Title: PF3D7_1455400 – Hemolysin III, Plasmodium falciparum [Q8IKS4]

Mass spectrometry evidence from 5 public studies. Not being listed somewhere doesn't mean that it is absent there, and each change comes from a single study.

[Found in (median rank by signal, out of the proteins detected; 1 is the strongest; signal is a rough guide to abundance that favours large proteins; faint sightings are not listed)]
gametocytes: no. 790 of 4300 (1 study)
cultured cells (Plasmodium falciparum with Homo sapiens): no. 740 of 2500 (1 study)
asexual blood stage (Plasmodium falciparum with Homo sapiens): no. 1600 of 5900 (1 study)
cultured cells: no. 1400 of 3800 (2 studies, 1300 to 1600)

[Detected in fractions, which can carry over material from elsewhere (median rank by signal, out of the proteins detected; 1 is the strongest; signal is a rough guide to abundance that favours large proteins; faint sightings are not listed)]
gametocytes, 35-45% sucrose fraction: no. 280 of 1700 (1 study)
gametocytes, 45-60% sucrose fraction: no. 460 of 1700 (1 study)
gametocytes, 25-35% sucrose fraction: no. 470 of 1600 (1 study)

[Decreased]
Plasmodium falciparum parasites in cultured human red blood cells, whole cell lysate; GID1 knockout vs wild type: 1.9x (n=5)
Plasmodium falciparum parasites in cultured human red blood cells, whole cell lysate; GID2 knockout vs wild type: 1.7x (n=5)